# Rattus norvegicus Karyopherin subunit alpha 4 (Kpna4)

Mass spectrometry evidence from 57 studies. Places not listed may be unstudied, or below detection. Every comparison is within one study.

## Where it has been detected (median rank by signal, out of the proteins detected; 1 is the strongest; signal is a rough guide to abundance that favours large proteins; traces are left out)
* bone marrow mesenchymal stromal cells [rank 1100 of 7300 (1 study)]
* testis [rank 870 of 4400 (2 studies, 830 to 910)]
* astrocytes [rank 660 of 2200 (2 studies, 540 to 780)]
* lung [rank 1300 of 7600 (2 studies, 1100 to 1400)]
* right atrium [rank 1200 of 5700 (1 study)]
* left atrium [rank 1300 of 5600 (1 study)]
* left ventricle [rank 1300 of 5400 (1 study)]
* right ventricle [rank 1300 of 5300 (1 study)]
* heart [rank 1300 of 4300 (8 studies, middle half 1000 to 2800)]
* RCS cells [rank 1100 of 3400 (1 study)]
* NR8383 cells [rank 1500 of 6000 (1 study)]
* skeletal muscle [rank 1200 of 3400 (1 study)]
* ovary [rank 1100 of 2400 (1 study)]
* cardiomyocytes [rank 1400 of 4000 (3 studies, 1300 to 1600)]
* INS-1E cells [rank 1800 of 6300 (2 studies, 1500 to 2000)]
* cardiac fibroblasts [rank 1200 of 2800 (1 study)]
* cerebellum molecular layer [rank 1800 of 5100 (1 study)]
* kidney [rank 2000 of 6200 (4 studies, 1500 to 3100)]
* INS-1 cells [rank 1800 of 5000 (1 study)]
* cerebellar white matter [rank 1900 of 4900 (1 study)]
* cardiomyocyte-neuron co-culture [rank 1400 of 2500 (1 study)]
* liver [rank 1800 of 3800 (4 studies, 1200 to 3300)]
* cortical neurons [rank 2100 of 4700 (1 study)]
* medial amygdala [rank 2100 of 4500 (1 study)]
* atrial cardiomyocytes [rank 2100 of 4400 (1 study)]
* R28 cells [rank 2100 of 4200 (1 study)]
* hippocampus [rank 2100 of 4400 (8 studies, middle half 1700 to 2800)]
* heart left ventricle [rank 1900 of 3300 (4 studies, 1500 to 2600)]
* glomerulus [rank 2900 of 6200 (1 study)]
* brain [rank 2300 of 3300 (3 studies, 1600 to 4200)]
* neurointermediate lobe of pituitary [rank 3400 of 7400 (2 studies, 2600 to 4300)]
* primitive heart tube [rank 3400 of 7100 (1 study)]
* medial prefrontal cortex [rank 2700 of 4500 (1 study)]
* PC12 cells [rank 2600 of 3900 (1 study)]
* heart primordium [rank 3500 of 7200 (1 study)]
* kidney tubules [rank 3200 of 5900 (1 study)]
* submandibular gland [rank 2900 of 4700 (1 study)]
* cultured neuronal cells [rank 3500 of 6300 (1 study)]

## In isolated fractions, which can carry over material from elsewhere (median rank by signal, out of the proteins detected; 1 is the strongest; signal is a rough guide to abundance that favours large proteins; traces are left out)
* INS-1E cells, nucleus [rank 520 of 9300 (1 study)]
* INS-1E cells, cytoplasm [rank 1500 of 6800 (1 study)]

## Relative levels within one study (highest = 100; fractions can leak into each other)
* testis 100, skeletal muscle 65, lung 55, kidney 43
* fractions of INS-1E cells: nucleus 100, cytoplasm 18, whole 12, membranes 5

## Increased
* angiotumoroid (tumor cells plus microvascular fragments) vs microvascular fragment spheroid [angiotumoroids of primary rat breast tumor cells co-cultured with adipose-derived microvascular fragments in low-attachment culture vs spheroids of rat adipose-derived microvascular fragments grown in low-attachment culture]: 1.5× (n=4)

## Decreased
* 3 days of differentiation vs undifferentiated myoblasts [membrane-enriched fraction of rat L6 myoblast cell line differentiated into myotubes]: 1.3× (n=3)

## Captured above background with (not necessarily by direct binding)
* AKAP2 immunoprecipitation vs control IgG [anti-AKAP2 immunoprecipitations from primary rat cardiac fibroblasts]: quantified only in AKAP2 IP (n=3)

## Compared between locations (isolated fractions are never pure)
* membrane fraction vs total lysate [Rattus norvegicus INS-1E cells]: 2.8× lower (n=3)
* nucleus vs total lysate [Rattus norvegicus INS-1E cells]: 8× higher (n=3)
* kidney vs liver [Rattus norvegicus]: 1.6× lower (n=3)
* leg muscle vs kidney [Rattus norvegicus]: 1.7× higher (n=4)
* testis vs kidney [Rattus norvegicus]: 2.4× higher (n=4)